Title: Plp2 (Proteolipid protein 2), Rattus norvegicus [Q6P742]

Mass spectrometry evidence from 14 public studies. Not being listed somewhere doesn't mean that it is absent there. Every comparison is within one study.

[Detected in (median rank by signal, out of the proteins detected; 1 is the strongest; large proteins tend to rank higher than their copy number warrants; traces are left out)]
cultured neuronal cells: rank 260 of 6300 (1 study)
blood: rank 130 of 1400 (1 study)
C6 cells: rank 210 of 1300 (1 study)
bone marrow mesenchymal stromal cells: rank 860 of 7300 (1 study)
INS-1E cells: rank 1900 of 10000 (1 study)
colon: rank 1200 of 1800 (1 study)
atrial cardiomyocytes: rank 2100 of 4400 (1 study)
heart: rank 2500 of 5400 (2 studies, 1600 to 3300)
spinal cord: rank 2100 of 3900 (2 studies, 2000 to 2200)
neurointermediate lobe of pituitary: rank 4800 of 7800 (1 study)

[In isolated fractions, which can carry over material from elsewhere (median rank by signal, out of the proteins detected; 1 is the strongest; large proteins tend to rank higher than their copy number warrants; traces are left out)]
L6 myoblasts, membranes: rank 280 of 6200 (1 study)
INS-1E cells, membranes: rank 1400 of 9300 (1 study)
INS-1E cells, nucleus: rank 2000 of 9300 (1 study)

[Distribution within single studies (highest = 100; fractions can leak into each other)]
fractions of INS-1E cells: membranes 100, nucleus 74, whole 67, cytoplasm 9

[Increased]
NHE6 knockout vs wild type, in hippocampus of 8.5-month-old male rats: 1.8-fold (n=7)

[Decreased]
3 days of differentiation vs undifferentiated myoblasts, in membrane-enriched fraction of rat L6 myoblast cell line differentiated into myotubes: 1.5-fold (n=3)
7-day myotubes vs undifferentiated myoblasts, in membrane-enriched fraction of rat L6 myoblast cell line differentiated into myotubes: 1.9-fold (n=3)

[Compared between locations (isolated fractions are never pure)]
cytoplasm vs total lysate, in Rattus norvegicus INS-1E cells: 10-fold lower (n=3)